Rab29 Ras-related protein Rab-7L1 in Mus musculus

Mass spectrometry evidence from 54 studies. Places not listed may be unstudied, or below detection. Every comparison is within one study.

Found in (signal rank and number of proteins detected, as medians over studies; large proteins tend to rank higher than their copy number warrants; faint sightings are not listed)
• splenic red pulp macrophages | no. 1800 of 6400 (1 study)
• spinal cord macrophages | no. 2200 of 8400 (1 study)
• alveolar macrophages | no. 1500 of 4000 (1 study)
• blood myeloid cells | no. 2400 of 6000 (1 study)
• cortical astrocytes | no. 2600 of 6500 (1 study)
• peritoneal macrophages | no. 2800 of 6800 (1 study)
• gonadal white adipocytes | no. 3300 of 7600 (1 study)
• peritoneal mast cells | no. 2600 of 4700 (1 study)
• peritoneal exudate cells | no. 2800 of 4700 (1 study)
• N9 microglia | no. 3300 of 6300 (1 study)
• microglia | no. 3500 of 6700 (6 studies, 2000 to 4500)
• bone marrow | no. 3800 of 7600 (2 studies, 3700 to 3900)
• CD4+ T cells | no. 3800 of 7200 (4 studies, 3300 to 5300)
• preosteoclasts | no. 3300 of 5600 (1 study)
• pancreas | no. 4100 of 7900 (1 study)
• thymus | no. 4100 of 8000 (1 study)
• liver | no. 4300 of 8600 (7 studies, 1900 to 7100)
• bone marrow-derived macrophages | no. 3900 of 6400 (4 studies, 3200 to 5300)
• CD8 T cells | no. 3900 of 6600 (3 studies, 2900 to 4400)
• cultured microglia | no. 4200 of 7000 (1 study)
• spleen | no. 4600 of 8200 (6 studies, 3000 to 6200)
• visceral adipose tissue | no. 4700 of 8700 (1 study)
• lung | no. 4700 of 8000 (4 studies, 2500 to 5800)
• J774A.1 cells | no. 4100 of 5900 (1 study)
• T cells | no. 4300 of 6100 (1 study)
• colon | no. 5000 of 8200 (2 studies, 3900 to 6100)
• gonadal adipose tissue | no. 4500 of 6400 (1 study)
• subcutaneous adipose tissue | no. 5300 of 8700 (1 study)
• glomeruli | no. 5600 of 9700 (1 study)
• IMG microglial cells | no. 5400 of 8300 (1 study)
• BV-2 cells | no. 5600 of 8100 (1 study)
• embryonic fibroblasts | no. 5900 of 8800 (1 study)
• kidney | no. 7200 of 11000 (1 study)

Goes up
• Compound 27 Elovl1 inhibitor (7 days) vs vehicle — membrane fraction of bone marrow cells from INR leukemic mice co-cultured with bone marrow endothelial cells — 1.6x (n=3)
• DSS colitis day 10 vs healthy — decellularized extracellular matrix of colon from mice — 1.6x (n=5)
• 4 weeks vs 1 week of age — spleen of C57BL/6J mice — 1.9x (n=10)

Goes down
• anti-CD40 + IL-4 (40 h) vs naive — B cells purified from lymph nodes of adult C57BL/6 mice — 6.5x (n=3)
• anti-IgM (40 h) vs naive — B cells purified from lymph nodes of adult C57BL/6 mice — 2.1x (n=3)
• anti-IgM + anti-CD40 (40 h) vs naive — B cells purified from lymph nodes of adult C57BL/6 mice — 2.4x (n=3)
• anti-IgM + anti-CD40 + IL-4 (40 h) vs naive — B cells purified from lymph nodes of adult C57BL/6 mice — 5.3x (n=3)
• anti-IgM + IL-4 (40 h) vs naive — B cells purified from lymph nodes of adult C57BL/6 mice — 5.5x (n=3)
• CD3/CD28 stimulation for 48 h vs not stimulated, Foxk1 knockout — CD8+ T cells from wild-type mice — 2.5x (n=4)